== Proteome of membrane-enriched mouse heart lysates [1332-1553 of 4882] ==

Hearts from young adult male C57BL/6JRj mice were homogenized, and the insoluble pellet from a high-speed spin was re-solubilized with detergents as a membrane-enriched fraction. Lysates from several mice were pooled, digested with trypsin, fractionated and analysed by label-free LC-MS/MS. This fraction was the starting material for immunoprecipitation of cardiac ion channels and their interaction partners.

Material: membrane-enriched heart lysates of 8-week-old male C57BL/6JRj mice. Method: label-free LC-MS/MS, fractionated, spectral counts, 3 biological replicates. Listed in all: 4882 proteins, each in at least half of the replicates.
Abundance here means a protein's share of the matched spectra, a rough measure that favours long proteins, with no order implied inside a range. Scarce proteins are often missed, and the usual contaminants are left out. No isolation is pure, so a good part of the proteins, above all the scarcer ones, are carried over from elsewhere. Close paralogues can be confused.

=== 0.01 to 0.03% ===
{"gene": "Aak1", "name": "AP2-associated protein kinase 1"}
{"gene": "Aars1", "name": "Alanine--tRNA ligase, cytoplasmic"}
{"gene": "Abat", "name": "4-aminobutyrate aminotransferase, mitochondrial"}
{"gene": "Abcd1", "name": "ATP-binding cassette sub-family D member 1"}
{"gene": "Abce1", "name": "ATP-binding cassette sub-family E member 1"}
{"gene": "Abhd12", "name": "Lysophosphatidylserine lipase ABHD12"}
{"gene": "Acaca", "name": "Acetyl-CoA carboxylase 1"}
{"gene": "Acin1", "name": "Apoptotic chromatin condensation inducer in the nucleus"}
{"gene": "Acsf3", "name": "Malonate--CoA ligase ACSF3, mitochondrial"}
{"gene": "Adcy6", "name": "Adenylate cyclase type 6"}
{"gene": "Ago2", "name": "Protein argonaute-2"}
{"gene": "Anp32a", "name": "Acidic leucine-rich nuclear phosphoprotein 32 family member A"}
{"gene": "Ap3b1", "name": "AP-3 complex subunit beta-1"}
{"gene": "Api5", "name": "Apoptosis inhibitor 5"}
{"gene": "Arhgef7", "name": "Rho guanine nucleotide exchange factor 7"}
{"gene": "Arl8b", "name": "ADP-ribosylation factor-like protein 8B"}
{"gene": "Arvcf", "name": "Splicing regulator ARVCF"}
{"gene": "Asah1", "name": "Acid ceramidase"}
{"gene": "Asrgl1", "name": "Isoaspartyl peptidase/L-asparaginase"}
{"gene": "Atl3", "name": "Atlastin-3"}
{"gene": "Atp1b3", "name": "Sodium/potassium-transporting ATPase subunit beta-3"}
{"gene": "Atp8a1", "name": "Phospholipid-transporting ATPase IA"}
{"gene": "Atpaf1", "name": "ATP synthase mitochondrial F1 complex assembly factor 1"}
{"gene": "Bag6", "name": "Large proline-rich protein BAG6"}
{"gene": "Bcap31", "name": "B-cell receptor-associated protein 31"}
{"gene": "Bicd2", "name": "Protein bicaudal D homolog 2"}
{"gene": "Blmh", "name": "Bleomycin hydrolase"}
{"gene": "Blvra", "name": "Biliverdin reductase A"}
{"gene": "Bnip1", "name": "Vesicle transport protein SEC20"}
{"gene": "Cars2", "name": "Probable cysteine--tRNA ligase, mitochondrial"}
{"gene": "Cav2", "name": "Caveolin-2"}
{"gene": "Cd163", "name": "Scavenger receptor cysteine-rich type 1 protein M130"}
{"gene": "Cdc42bpb", "name": "Serine/threonine-protein kinase MRCK beta"}
{"gene": "Cenpv", "name": "Centromere protein V"}
{"gene": "Chchd7", "name": "Coiled-coil-helix-coiled-coil-helix domain-containing protein 7"}
{"gene": "Chd4", "name": "Chromodomain-helicase-DNA-binding protein 4"}
{"gene": "Chp1", "name": "Calcineurin B homologous protein 1"}
{"gene": "Cisd3", "name": "CDGSH iron-sulfur domain-containing protein 3, mitochondrial"}
{"gene": "Clpp", "name": "ATP-dependent Clp protease proteolytic subunit, mitochondrial"}
{"gene": "Coa7", "name": "Cytochrome c oxidase assembly factor 7"}
{"gene": "Col12a1", "name": "Collagen alpha-1(XII) chain"}
{"gene": "Col18a1", "name": "Collagen alpha-1(XVIII) chain"}
{"gene": "Cops3", "name": "COP9 signalosome complex subunit 3"}
{"gene": "Cops5", "name": "COP9 signalosome complex subunit 5"}
{"gene": "Coro6", "name": "Coronin-6"}
{"gene": "Cox20", "name": "Cytochrome c oxidase assembly protein COX20, mitochondrial"}
{"gene": "Crk", "name": "Adapter molecule crk"}
{"gene": "Cryz", "name": "Quinone oxidoreductase"}
{"gene": "Cyfip1", "name": "Cytoplasmic FMR1-interacting protein 1"}
{"gene": "Cyp4b1", "name": "Cytochrome P450 4B1"}
{"gene": "Ddah2", "name": "Putative hydrolase DDAH2"}
{"gene": "Dhrs7", "name": "Dehydrogenase/reductase SDR family member 7"}
{"gene": "Dhx15", "name": "ATP-dependent RNA helicase DHX15"}
{"gene": "Diablo", "name": "Diablo IAP-binding mitochondrial protein"}
{"gene": "Dnaja1", "name": "DnaJ homolog subfamily A member 1"}
{"gene": "Dnajb4", "name": "DnaJ homolog subfamily B member 4"}
{"gene": "Echdc3", "name": "Enoyl-CoA hydratase domain-containing protein 3, mitochondrial"}
{"gene": "Edc4", "name": "Enhancer of mRNA-decapping protein 4"}
{"gene": "Eloc", "name": "Elongin-C"}
{"gene": "Eps15", "name": "Epidermal growth factor receptor substrate 15"}
{"gene": "Esam", "name": "Endothelial cell-selective adhesion molecule"}
{"gene": "Exog", "name": "Nuclease EXOG, mitochondrial"}
{"gene": "Fam210a", "name": "Protein FAM210A"}
{"gene": "Farsb", "name": "Phenylalanine--tRNA ligase beta subunit"}
{"gene": "Fbp2", "name": "Fructose-1,6-bisphosphatase isozyme 2"}
{"gene": "Fkbp8", "name": "Peptidyl-prolyl cis-trans isomerase FKBP8"}
{"gene": "Fscn1", "name": "Fascin"}
{"gene": "Gda", "name": "Guanine deaminase"}
{"gene": "Get3", "name": "ATPase GET3"}
{"gene": "Glo1", "name": "Lactoylglutathione lyase"}
{"gene": "Gmps", "name": "GMP synthase [glutamine-hydrolyzing]"}
{"gene": "Gnpat", "name": "Dihydroxyacetone phosphate acyltransferase"}
{"gene": "Gpam", "name": "Glycerol-3-phosphate acyltransferase 1, mitochondrial"}
{"gene": "Gpd1l", "name": "Glycerol-3-phosphate dehydrogenase 1-like protein"}
{"gene": "Gps1", "name": "COP9 signalosome complex subunit 1"}
{"gene": "Grb2", "name": "Growth factor receptor-bound protein 2"}
{"gene": "Gstz1", "name": "Maleylacetoacetate isomerase"}
{"gene": "H2-K1", "name": "H-2 class I histocompatibility antigen, K-B alpha chain"}
{"gene": "H2az2/H2az1", "name": "Histone H2A.V"}
{"gene": "Hdhd2", "name": "Haloacid dehalogenase-like hydrolase domain-containing protein 2"}
{"gene": "Hmgb2", "name": "High mobility group protein B2"}
{"gene": "Hspa12a", "name": "Heat shock 70 kDa protein 12A"}
{"gene": "Ilvbl", "name": "2-hydroxyacyl-CoA lyase 2"}
{"gene": "Inhca", "name": "Inhibitor of carbonic anhydrase"}
{"gene": "Itpr1", "name": "Inositol 1,4,5-trisphosphate-gated calcium channel ITPR1"}
{"gene": "Kcnq1", "name": "Potassium voltage-gated channel subfamily KQT member 1"}
{"gene": "Lamtor1", "name": "Ragulator complex protein LAMTOR1"}
{"gene": "Lasp1", "name": "LIM and SH3 domain protein 1"}
{"gene": "Lbr", "name": "Delta(14)-sterol reductase LBR"}
{"gene": "Lclat1", "name": "Lysocardiolipin acyltransferase 1"}
{"gene": "Lin7c", "name": "Protein lin-7 homolog C"}
{"gene": "Lnpk", "name": "Endoplasmic reticulum junction formation protein lunapark"}
{"gene": "Lrpap1", "name": "Alpha-2-macroglobulin receptor-associated protein"}
{"gene": "Lrrc8c", "name": "Volume-regulated anion channel subunit LRRC8C"}
{"gene": "Lrrfip2", "name": "Leucine-rich repeat flightless-interacting protein 2"}
{"gene": "Ltbp4", "name": "Latent-transforming growth factor beta-binding protein 4"}
{"gene": "Lypla1", "name": "Acyl-protein thioesterase 1"}
{"gene": "Maoa", "name": "Amine oxidase [flavin-containing] A"}
{"gene": "Mcat", "name": "Malonyl-CoA-acyl carrier protein transacylase, mitochondrial"}
{"gene": "Micos10", "name": "MICOS complex subunit Mic10"}
{"gene": "Mrpl11", "name": "Large ribosomal subunit protein uL11m"}
{"gene": "Mrpl19", "name": "Large ribosomal subunit protein bL19m"}
{"gene": "Mrpl21", "name": "Large ribosomal subunit protein bL21m"}
{"gene": "Mrpl24", "name": "Large ribosomal subunit protein uL24m"}
{"gene": "Mrpl45", "name": "Large ribosomal subunit protein mL45"}
{"gene": "Mrps35", "name": "Small ribosomal subunit protein mS35"}
{"gene": "Mrps9", "name": "Small ribosomal subunit protein uS9m"}
{"gene": "Msi2", "name": "RNA-binding protein Musashi homolog 2"}
{"gene": "Msrb2", "name": "Methionine-R-sulfoxide reductase B2, mitochondrial"}
{"gene": "Mtarc2", "name": "Mitochondrial amidoxime reducing component 2"}
{"gene": "Mtch1", "name": "Mitochondrial carrier homolog 1"}
{"gene": "Mterf2", "name": "Transcription termination factor 2, mitochondrial"}
{"gene": "Mtm1", "name": "Myotubularin"}
{"gene": "Mtnd5", "name": "NADH-ubiquinone oxidoreductase chain 5"}
{"gene": "Myl1", "name": "Myosin light chain 1/3, skeletal muscle isoform"}
{"gene": "Nadk2", "name": "NAD kinase 2, mitochondrial"}
{"gene": "Ndrg1", "name": "Protein NDRG1"}
{"gene": "Nes", "name": "Nestin"}
{"gene": "Nfu1", "name": "NFU1 iron-sulfur cluster scaffold homolog, mitochondrial"}
{"gene": "Niban1", "name": "Protein Niban 1"}
{"gene": "Nit1", "name": "Deaminated glutathione amidase"}
{"gene": "Nol3", "name": "Nucleolar protein 3"}
{"gene": "Nono", "name": "Non-POU domain-containing octamer-binding protein"}
{"gene": "Nop58", "name": "Nucleolar protein 58"}
{"gene": "Nploc4", "name": "Nuclear protein localization protein 4 homolog"}
{"gene": "Nqo1", "name": "NAD(P)H dehydrogenase [quinone] 1"}
{"gene": "Nup155", "name": "Nuclear pore complex protein Nup155"}
{"gene": "Oma1", "name": "Metalloendopeptidase OMA1, mitochondrial"}
{"gene": "Oxnad1", "name": "Oxidoreductase NAD-binding domain-containing protein 1"}
{"gene": "Oxsm", "name": "3-oxoacyl-[acyl-carrier-protein] synthase, mitochondrial"}
{"gene": "P4ha1", "name": "Prolyl 4-hydroxylase subunit alpha-1"}
{"gene": "Pam16", "name": "Mitochondrial import inner membrane translocase subunit TIM16"}
{"gene": "Pank4", "name": "4'-phosphopantetheine phosphatase"}
{"gene": "Pdcd10", "name": "Programmed cell death protein 10"}
{"gene": "Pdxk", "name": "Pyridoxal kinase"}
{"gene": "Pgd", "name": "6-phosphogluconate dehydrogenase, decarboxylating"}
{"gene": "Pitpnb", "name": "Phosphatidylinositol transfer protein beta isoform"}
{"gene": "Ppp2r2a", "name": "Serine/threonine-protein phosphatase 2A 55 kDa regulatory subunit B alpha isoform"}
{"gene": "Ppp2r5a", "name": "Serine/threonine-protein phosphatase 2A 56 kDa regulatory subunit alpha isoform"}
{"gene": "Prkab2", "name": "5'-AMP-activated protein kinase subunit beta-2"}
{"gene": "Prkag1", "name": "5'-AMP-activated protein kinase subunit gamma-1"}
{"gene": "Prpf19", "name": "Pre-mRNA-processing factor 19"}
{"gene": "Prune1", "name": "Exopolyphosphatase PRUNE1"}
{"gene": "Prxl2b", "name": "Prostamide/prostaglandin F synthase"}
{"gene": "Psma4", "name": "Proteasome subunit alpha type-4"}
{"gene": "Psma5", "name": "Proteasome subunit alpha type-5"}
{"gene": "Psma7", "name": "Proteasome subunit alpha type-7"}
{"gene": "Psmb3", "name": "Proteasome subunit beta type-3"}
{"gene": "Psmd14", "name": "26S proteasome non-ATPase regulatory subunit 14"}
{"gene": "Psmd5", "name": "26S proteasome non-ATPase regulatory subunit 5"}
{"gene": "Psmd6", "name": "26S proteasome non-ATPase regulatory subunit 6"}
{"gene": "Pura", "name": "Transcriptional activator protein Pur-alpha"}
{"gene": "Qki", "name": "KH domain-containing RNA-binding protein QKI"}
{"gene": "Rab10", "name": "Ras-related protein Rab-10"}
{"gene": "Rab35", "name": "Ras-related protein Rab-35"}
{"gene": "Rab5c", "name": "Ras-related protein Rab-5C"}
{"gene": "Reep5", "name": "Receptor expression-enhancing protein 5"}
{"gene": "Rilpl1", "name": "RILP-like protein 1"}
{"gene": "Rmnd1", "name": "Required for meiotic nuclear division protein 1 homolog"}
{"gene": "Rpl12", "name": "Large ribosomal subunit protein uL11"}
{"gene": "Rpl19", "name": "Large ribosomal subunit protein eL19"}
{"gene": "Rpl22", "name": "Large ribosomal subunit protein eL22"}
{"gene": "Rpl24", "name": "Large ribosomal subunit protein eL24"}
{"gene": "Rplp1", "name": "Large ribosomal subunit protein P1"}
{"gene": "Rps14", "name": "Small ribosomal subunit protein uS11"}
{"gene": "Rps20", "name": "Small ribosomal subunit protein uS10"}
{"gene": "Rps21", "name": "Small ribosomal subunit protein eS21"}
{"gene": "Rps23", "name": "Small ribosomal subunit protein uS12"}
{"gene": "Rps25", "name": "Small ribosomal subunit protein eS25"}
{"gene": "Rps6ka3", "name": "Ribosomal protein S6 kinase alpha-3"}
{"gene": "Ruvbl1", "name": "RuvB-like 1"}
{"gene": "Samhd1", "name": "Deoxynucleoside triphosphate triphosphohydrolase SAMHD1"}
{"gene": "Scn5a", "name": "Sodium channel protein type 5 subunit alpha"}
{"gene": "Sco2", "name": "Protein SCO2 homolog, mitochondrial"}
{"gene": "Sec23a", "name": "Protein transport protein Sec23A"}
{"gene": "Serbp1", "name": "SERPINE1 mRNA-binding protein 1"}
{"gene": "Sf3a1", "name": "Splicing factor 3A subunit 1"}
{"gene": "Sf3b1", "name": "Splicing factor 3B subunit 1"}
{"gene": "Sgcg", "name": "Gamma-sarcoglycan"}
{"gene": "Sh3glb2", "name": "Endophilin-B2"}
{"gene": "Sirt3", "name": "NAD-dependent protein deacetylase sirtuin-3"}
{"gene": "Skp1", "name": "S-phase kinase-associated protein 1"}
{"gene": "Slc25a1", "name": "Tricarboxylate transport protein, mitochondrial"}
{"gene": "Slc25a10", "name": "Mitochondrial dicarboxylate carrier"}
{"gene": "Slc25a35", "name": "Solute carrier family 25 member 35"}
{"gene": "Slc44a2", "name": "Choline transporter-like protein 2"}
{"gene": "Slirp", "name": "SRA stem-loop-interacting RNA-binding protein, mitochondrial"}
{"gene": "Smc3", "name": "Structural maintenance of chromosomes protein 3"}
{"gene": "Smtn", "name": "Smoothelin"}
{"gene": "Snx1", "name": "Sorting nexin-1"}
{"gene": "Snx6", "name": "Sorting nexin-6"}
{"gene": "Spryd4", "name": "SPRY domain-containing protein 4"}
{"gene": "Srp68", "name": "Signal recognition particle subunit SRP68"}
{"gene": "Srprb", "name": "Signal recognition particle receptor subunit beta"}
{"gene": "Ssb", "name": "Lupus La protein homolog"}
{"gene": "Stk24", "name": "Serine/threonine-protein kinase 24"}
{"gene": "Sugt1", "name": "Protein SGT1 homolog"}
{"gene": "Sun1", "name": "SUN domain-containing protein 1"}
{"gene": "Syne2", "name": "Nesprin-2"}
{"gene": "Taldo1", "name": "Transaldolase"}
{"gene": "Tcap", "name": "Telethonin"}
{"gene": "Tfam", "name": "Transcription factor A, mitochondrial"}
{"gene": "Timm29", "name": "Mitochondrial import inner membrane translocase subunit Tim29"}
{"gene": "Tm9sf2", "name": "Transmembrane 9 superfamily member 2"}
{"gene": "Tmed9", "name": "Transmembrane emp24 domain-containing protein 9"}
{"gene": "Tmem126a", "name": "Transmembrane protein 126A"}
{"gene": "Tmem256", "name": "Transmembrane protein 256"}
{"gene": "Tmx3", "name": "Protein disulfide-isomerase TMX3"}
{"gene": "Tpt1", "name": "Translationally-controlled tumor protein"}
{"gene": "Trabd", "name": "TraB domain-containing protein"}
{"gene": "Tst", "name": "Thiosulfate sulfurtransferase"}
{"gene": "Ttc7b", "name": "Tetratricopeptide repeat protein 7B"}
{"gene": "Tubb2b", "name": "Tubulin beta-2B chain"}
{"gene": "Txnl1", "name": "Thioredoxin-like protein 1"}
{"gene": "Txnrd1", "name": "Thioredoxin reductase 1, cytoplasmic"}
{"gene": "Ubap2l", "name": "Ubiquitin-associated protein 2-like"}
{"gene": "Ube2n", "name": "Ubiquitin-conjugating enzyme E2 N"}
{"gene": "Ubtf", "name": "Nucleolar transcription factor 1"}
{"gene": "Ufl1", "name": "E3 UFM1-protein ligase 1"}
{"gene": "Vps26a", "name": "Vacuolar protein sorting-associated protein 26A"}
{"gene": "Yars1", "name": "Tyrosine--tRNA ligase, cytoplasmic"}
{"gene": "Ywhaq", "name": "14-3-3 protein theta"}